Title: TGS1 (Trimethylguanosine synthase 1) in Chlorocebus sabaeus [A0A0D9RQ47]

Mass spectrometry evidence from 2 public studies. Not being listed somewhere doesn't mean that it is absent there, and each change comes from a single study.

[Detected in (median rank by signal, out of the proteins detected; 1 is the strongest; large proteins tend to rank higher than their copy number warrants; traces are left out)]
  Vero E6 cells (Chlorocebus sabaeus with Severe acute respiratory syndrome coronavirus 2); #3500 of 6100 (1 study)
  Vero E6 cells; #3500 of 6100 (1 study)
  COS-7 cells; #5000 of 7900 (1 study)